EPM2A (EPM2A glucan phosphatase, laforin) in Sus scrofa

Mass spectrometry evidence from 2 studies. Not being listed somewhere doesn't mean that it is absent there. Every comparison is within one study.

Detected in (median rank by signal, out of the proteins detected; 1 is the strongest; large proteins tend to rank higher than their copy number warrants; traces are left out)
- skeletal muscle: rank 1000 of 3000 (1 study)
- longissimus dorsi muscle: rank 2200 of 5100 (1 study)

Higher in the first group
- longissimus dorsi muscle of large-body Lijiang pigs; 6 months vs 0 months old, large-body Lijiang pigs: 2.7× (n=3)
- longissimus dorsi muscle of small-body Lijiang pigs; 6 months vs 0 months old, small-body Lijiang pigs: 2.3× (n=3)

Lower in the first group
- skeletal muscle (tibialis cranialis) of 3.5-month-old pigs; Duchenne muscular dystrophy model (DMD exon 52 deletion) vs wild type: 2.1× (n=3)